## CBX8 Chromobox protein homolog 8, Homo sapiens (entries 1 to 221 of 442)

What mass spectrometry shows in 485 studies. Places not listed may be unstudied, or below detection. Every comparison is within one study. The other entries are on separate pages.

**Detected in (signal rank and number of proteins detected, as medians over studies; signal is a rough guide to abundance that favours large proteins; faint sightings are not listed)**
K029A cells | rank 780 of 6600 (1 study)
diffuse intrinsic pontine glioma cells | rank 360 of 1200 (1 study)
D283 Med cells | rank 1200 of 9600 (1 study)
neurons | rank 1000 of 5800 (1 study)
NCI-H929 cells | rank 1400 of 8500 (1 study)
double-positive cells | rank 1300 of 5800 (1 study)
kidney organoids | rank 1200 of 4200 (1 study)
NBL-S cells | rank 1200 of 3900 (1 study)
medulloblastoma tumor | rank 1800 of 8300 (1 study)
NLF cells | rank 1200 of 3600 (1 study)
TT cells | rank 1800 of 8100 (1 study)
CD4+ T cells | rank 1800 of 7700 (1 study)
KM12L4a cells | rank 1700 of 5600 (1 study)
Huh7 cells (Homo sapiens with SARS coronavirus) | rank 1800 of 6500 (1 study)
cortical plate | rank 1200 of 2600 (1 study)
fibroblasts (Homo sapiens with Murine respirovirus) | rank 2000 of 7300 (1 study)
IGROV1 cells | rank 1700 of 5200 (1 study)
OVSAHO cells | rank 1600 of 5000 (1 study)
iPSC-derived neural cells | rank 2100 of 8300 (1 study)
LNCaP AI cells | rank 1900 of 6700 (1 study)
prostate cancer cells | rank 2300 of 9600 (1 study)
medulloblastoma | rank 2100 of 7700 (2 studies, 1700 to 2500)
VL-17A cells | rank 1900 of 6100 (1 study)
LS180 cells | rank 2500 of 11000 (1 study)
KCNR cells | rank 2300 of 8700 (1 study)
A549-hACE2 cells (Homo sapiens with Severe acute respiratory syndrome coronavirus 2) | rank 2000 of 6700 (1 study)
A2780 cells | rank 2100 of 7300 (3 studies, 1500 to 2900)
A549-hACE2 cells | rank 2000 of 6700 (1 study)
lung adenocarcinoma cells | rank 2100 of 7100 (2 studies, 910 to 3300)
MAST109 cells | rank 2400 of 8700 (1 study)
MelJuSo cells | rank 2100 of 6700 (1 study)
BT-20 cells | rank 2300 of 8100 (1 study)
SK-N-SH cells (Homo sapiens with Severe acute respiratory syndrome coronavirus 2) | rank 1700 of 4600 (1 study)
COR-L24 cells | rank 2400 of 8500 (1 study)
LS174T cells | rank 2100 of 6000 (1 study)
JJN-3 cells | rank 2500 of 8400 (1 study)
BE(2)-C cells | rank 2000 of 5400 (2 studies, 1000 to 3000)
SH-SY5Y cells | rank 2400 of 7500 (12 studies, middle half 1600 to 2700)
SK-BR-3 cells | rank 2100 of 5700 (2 studies, 1400 to 2800)
OMM2.3 cells | rank 1600 of 3300 (1 study)
iPSC-derived dopaminergic neurons | rank 2600 of 8800 (1 study)
Huh7 cells (Homo sapiens with MERS coronavirus) | rank 2300 of 6900 (1 study)
ovarian clear cell carcinoma cells | rank 2200 of 6100 (1 study)
iPSC-derived neuronal cells | rank 2600 of 7600 (1 study)
T-ALL cells | rank 2100 of 4800 (2 studies, 1300 to 2800)
SK-N-BE(2) cells (Homo sapiens with Human alphaherpesvirus 3) | rank 2200 of 5600 (1 study)
RC-K8 cells | rank 2700 of 7800 (1 study)
NCI-H660 cells | rank 2900 of 9500 (1 study)
CHP-212 cells | rank 1300 of 1900 (1 study)
OV231 cells | rank 2600 of 7200 (1 study)
MD55A3 cells | rank 2700 of 7700 (1 study)
DLD-1 cells | rank 2700 of 7800 (4 studies, 1700 to 4300)
NALM-6 cells | rank 2800 of 8100 (1 study)
AML cells | rank 2300 of 5400 (2 studies, 1900 to 2700)
ventricular zone | rank 1600 of 2600 (1 study)
KYSE-270 cells | rank 2800 of 8300 (1 study)
iPSC-derived cardioids | rank 2100 of 4600 (1 study)
brain organoids (Homo sapiens with Oropouche virus) | rank 2300 of 5200 (1 study)
A549 cells (Homo sapiens with Severe acute respiratory syndrome coronavirus 2) | rank 2500 of 6000 (2 studies, 2100 to 2800)
NB1 cells | rank 2900 of 8300 (2 studies, 2800 to 3100)
Hs 578T cells | rank 2400 of 5600 (2 studies, 2200 to 2700)
skin tumor | rank 2700 of 6500 (1 study)
A375R cells | rank 2500 of 5600 (1 study)
Mast97 cells | rank 3100 of 8700 (1 study)
BT-549 cells | rank 2900 of 7200 (2 studies, 2500 to 3200)
KM12SM cells | rank 2700 of 6700 (1 study)
PC-3 cells | rank 2900 of 7500 (5 studies, 2800 to 3700)
HCT116 cells | rank 2600 of 6000 (23 studies, middle half 2300 to 3000)
U937 cells | rank 2900 of 7300 (1 study)
293T cells | rank 3000 of 7600 (1 study)
MOLT-4 cells | rank 2600 of 5600 (2 studies, 2500 to 2600)
MCF-7 cells | rank 2800 of 6900 (15 studies, middle half 2500 to 3500)
293T cells (Homo sapiens with Severe acute respiratory syndrome coronavirus 2) | rank 3000 of 7600 (1 study)
KURAMOCHI cells | rank 2500 of 5100 (1 study)
KM12 cells | rank 2900 of 6700 (1 study)
colon cancer cells | rank 2700 of 6100 (1 study)
cortical organoids | rank 2700 of 6100 (1 study)
A549 cells (Homo sapiens with Simian adenovirus Y25 with Severe acute respiratory syndrome coronavirus 2) | rank 2800 of 6400 (1 study)
Huh7 cells (Homo sapiens with Severe acute respiratory syndrome coronavirus 2) | rank 2700 of 5900 (2 studies, 2500 to 2900)
LM2 cells | rank 3000 of 7400 (1 study)
cancer cell lines | rank 3000 of 6900 (2 studies, 1800 to 4100)
hESC-derived organoids | rank 3000 of 7200 (1 study)
Jurkat cells | rank 2900 of 6500 (12 studies, middle half 2200 to 3300)
pancreatic neuroendocrine neoplasm | rank 3000 of 7000 (1 study)
fibroblasts | rank 3100 of 7500 (2 studies, 2000 to 4200)
OPM-2 cells | rank 3200 of 8100 (1 study)
HLE-B3 cells | rank 2400 of 4600 (1 study)
A375 cells | rank 2800 of 6200 (9 studies, middle half 2500 to 3600)
SK-N-BE(2)-C cells | rank 2500 of 4700 (1 study)
Huh7 cells | rank 3100 of 7400 (9 studies, middle half 2800 to 3900)
A549 cells (Homo sapiens with Influenza A virus) | rank 3100 of 7100 (4 studies, 2900 to 3700)
ES-2 cells | rank 2500 of 4800 (1 study)
HepG2 cells | rank 3200 of 7400 (14 studies, middle half 2500 to 3500)
A549 cells | rank 3000 of 6700 (22 studies, middle half 2300 to 3600)
N/TERT-1 keratinocytes | rank 3100 of 6900 (1 study)
SaOS-2 cells | rank 2700 of 5400 (2 studies, 2200 to 3300)
Caco-2 cells | rank 3100 of 7100 (2 studies, 1900 to 4300)
cultured breast cell line | rank 3100 of 6900 (1 study)
skeletal muscle fibers | rank 2100 of 3200 (1 study)
lymphoma cell lines | rank 3600 of 9100 (1 study)
giant cell tumor of bone cells | rank 3200 of 7000 (1 study)
HT-1080 cells | rank 3500 of 8500 (2 studies, 3400 to 3600)
Kasumi-1 cells | rank 2500 of 4500 (3 studies, 1300 to 3700)
HL-60 cells | rank 2800 of 5600 (2 studies, 1600 to 4100)
22Rv1 cells | rank 2700 of 5200 (7 studies, 2000 to 3200)
NIH:OVCAR-3 cells | rank 2700 of 4900 (1 study)
neural stem cells | rank 3500 of 8400 (2 studies)
RKO cells | rank 3000 of 5900 (7 studies, 1600 to 3700)
K562 cells | rank 3300 of 7300 (11 studies, middle half 2800 to 3700)
SK-MEL-239 cells | rank 2600 of 4700 (1 study)
SK-MEL-28 cells | rank 4000 of 11000 (1 study)
neural progenitor cells | rank 3300 of 7300 (3 studies, 1600 to 4100)
1321N1 cells | rank 4000 of 11000 (1 study)
C-28/I2 cells | rank 2400 of 3800 (1 study)
Ewing sarcoma xenograft tumors (Homo sapiens with Mus musculus) | rank 2900 of 5600 (1 study)
RPMI-8226 cells | rank 3100 of 6200 (2 studies, 2600 to 3500)
A673 cells | rank 3000 of 5900 (2 studies)
HFFF2 cells (Homo sapiens with Human betaherpesvirus 5) | rank 3200 of 6800 (1 study)
EA.hy926 cells | rank 3500 of 7900 (2 studies, 2700 to 4300)
LNCaP cells | rank 3100 of 6400 (4 studies, 2000 to 3800)
gastric cancer cell lines | rank 3400 of 7500 (1 study)
cerebral organoids | rank 3200 of 6800 (5 studies, 2100 to 4100)
SK-N-BE(2) cells | rank 3200 of 6600 (2 studies, 2200 to 4200)
mobilized peripheral blood CD34+ cells | rank 3600 of 8300 (1 study)
telencephalic organoids | rank 3000 of 5900 (1 study)
ARPE-19 cells | rank 3600 of 8300 (1 study)
HCCLM3 cells | rank 3000 of 5800 (1 study)
neuroblastoma cells | rank 2400 of 3800 (1 study)
T47D cells | rank 3000 of 5900 (3 studies, 2500 to 3600)
CD34+ hematopoietic stem/progenitor cells | rank 3300 of 7000 (1 study)
pluripotent stem cell-derived neurons | rank 2500 of 4100 (1 study)
OVCAR-8 cells | rank 3200 of 6300 (2 studies, 2000 to 4300)
LPS141 cells | rank 3200 of 6600 (1 study)
T-REx-293 cells | rank 3800 of 8900 (1 study)
cervical squamous cell carcinoma cells | rank 3200 of 6300 (1 study)
BLM cells | rank 3500 of 7700 (1 study)
HEK293 cells | rank 3400 of 7100 (28 studies, middle half 2700 to 3900)
breast | rank 3100 of 5900 (1 study)
TIG-3 cells | rank 3300 of 6700 (1 study)
leukemic stem/progenitor cells | rank 3600 of 7800 (1 study)
451Lu cells | rank 2500 of 4000 (1 study)
HFFF-TERT fibroblasts | rank 3400 of 6900 (2 studies, 3200 to 3600)
SK-MEL-2 cells | rank 3300 of 6600 (1 study)
U2OS cells | rank 3500 of 7400 (9 studies, middle half 3400 to 3900)
bladder cancer cell lines | rank 2800 of 4900 (1 study)
THP-1 cells | rank 3200 of 6100 (9 studies, middle half 2900 to 3700)
SK-OV-3 cells | rank 2900 of 4900 (1 study)
KM12C cells | rank 3400 of 6800 (1 study)
Ishikawa cells | rank 3400 of 6800 (1 study)
AGS cells | rank 3000 of 5300 (3 studies, 2300 to 4200)
TEX cells | rank 3400 of 6800 (1 study)
QBI-293 cells | rank 3500 of 7000 (1 study)
HAP1 cells | rank 3500 of 7100 (9 studies, middle half 2800 to 4000)
OCI-Ly1 cells | rank 3700 of 7900 (1 study)
WaGa cells (Homo sapiens with Merkel cell polyomavirus) | rank 2700 of 4200 (1 study)
Merkel cell carcinoma xenograft tumor (Homo sapiens with Mus musculus) | rank 4300 of 11000 (1 study)
NCI-H1568 cells | rank 3600 of 7200 (1 study)
HFFF-TERT fibroblasts (Homo sapiens with Vaccinia virus) | rank 3500 of 6900 (2 studies, 3300 to 3800)
Hep3B2.1-7 cells | rank 3500 of 6600 (1 study)
SK-MEL-147 cells | rank 3800 of 8000 (1 study)
A549 cells (Homo sapiens with Human adenovirus C serotype 5) | rank 3200 of 5600 (1 study)
MDA-MB-231 cells | rank 3400 of 6400 (15 studies, middle half 2700 to 3900)
1BR3-hTERT cells | rank 3700 of 7400 (1 study)
osteosarcoma cells | rank 3700 of 7100 (1 study)
HT-29 cells | rank 3800 of 7500 (5 studies, 1400 to 3900)
MEL202 R625G-DEG cells | rank 3900 of 7900 (1 study)
iPSC-derived retinal pigment epithelium | rank 3800 of 7600 (1 study)
colorectal cancer organoids | rank 3500 of 6200 (1 study)
LP-1 cells | rank 4000 of 8100 (1 study)
LGG275 astrocytoma cells | rank 3200 of 5300 (1 study)
HEK293T cells | rank 3500 of 6300 (23 studies, middle half 2800 to 3900)
induced neurons | rank 3900 of 7600 (3 studies, 2300 to 4500)
A549-ACE2 cells (Homo sapiens with Severe acute respiratory syndrome-related coronavirus) | rank 3300 of 5700 (1 study)
iPSC-derived cardiomyocytes | rank 4600 of 11000 (1 study)
Caco-2 cells (Homo sapiens with Severe acute respiratory syndrome coronavirus 2) | rank 3200 of 5200 (3 studies, 2200 to 4400)
THP-1 macrophages | rank 3400 of 6000 (2 studies, 2800 to 4100)
AC16 cells (Homo sapiens with Severe acute respiratory syndrome coronavirus 2) | rank 2900 of 4400 (1 study)
A549-ACE2 cells (Homo sapiens with Severe acute respiratory syndrome coronavirus 2) | rank 3500 of 6000 (2 studies, 3300 to 3600)
A431 cells | rank 4000 of 8000 (2 studies, 3100 to 4900)
MOLM-13 cells | rank 3900 of 7600 (2 studies)
MIA PaCa-2 cells | rank 3600 of 6500 (4 studies, 2900 to 4200)
NCI-H2030 cells | rank 3400 of 5600 (2 studies, 3300 to 3400)
prostate cancer organoids | rank 3800 of 7100 (1 study)
Ewing sarcoma cells | rank 3800 of 7300 (1 study)
HMC3 cells | rank 4000 of 8100 (2 studies, 3500 to 4500)
SW480 cells | rank 3700 of 6900 (7 studies, 1300 to 5200)
JHOC-5 cells | rank 3700 of 6900 (2 studies, 3100 to 4400)
MEG-01 cells | rank 3900 of 7300 (2 studies, 2800 to 4900)
HMy2.C1R cells | rank 4000 of 7700 (1 study)
HFFF2 cells | rank 3700 of 6700 (1 study)
BT-474 cells | rank 4000 of 7700 (2 studies, 3800 to 4200)
THP-1 macrophages (Homo sapiens with Vaccinia virus) | rank 3900 of 7200 (1 study)
brain | rank 3600 of 6300 (1 study)
PEO1 cells | rank 3600 of 6300 (1 study)
MM.1S cells | rank 3800 of 7000 (3 studies, 3200 to 4300)
SNU-C5 cells (Homo sapiens with Escherichia coli) | rank 4400 of 9100 (1 study)
SNU-C5 cells | rank 4100 of 8000 (1 study)
A549-ACE2 cells | rank 3500 of 5700 (3 studies, 3300 to 3700)
MDA-MB-231-LM2 cells | rank 3500 of 5600 (1 study)
SUM159PT cells | rank 3700 of 6400 (2 studies, 3600 to 3800)
MDA-MB-468 cells | rank 3800 of 6700 (3 studies, 3400 to 4100)
KBM-7 cells | rank 4000 of 7500 (1 study)
MCF7 and T47D cells | rank 4000 of 7400 (1 study)
SW620 cells | rank 3900 of 6800 (3 studies, 2600 to 4300)
A549 cells (Homo sapiens with Influenza B virus) | rank 3400 of 5300 (1 study)
T24 cells | rank 4100 of 7700 (2 studies, 4000 to 4300)
peripheral blood leukemia cells | rank 3600 of 5800 (1 study)
SNU-423 cells | rank 3900 of 6600 (1 study)
SU.86.86 cells | rank 4200 of 7900 (1 study)
LM3 cells | rank 3500 of 5300 (1 study)
HPAC cells | rank 3800 of 6100 (1 study)
WM239A cells | rank 4100 of 7200 (1 study)
Calu-3 cells | rank 4100 of 7400 (1 study)
PSN1 cells | rank 4600 of 8900 (1 study)
PANC-1 cells | rank 4400 of 8200 (2 studies, 3700 to 5100)
EBC-1 cells | rank 4100 of 7100 (1 study)
OV81.2 cells | rank 4100 of 7200 (1 study)
JeKo-1 cells | rank 3600 of 5500 (1 study)
cultured adipocytes | rank 3800 of 6000 (1 study)
cultured cancer cells | rank 4500 of 8300 (1 study)
SW1463 cells | rank 4600 of 8600 (1 study)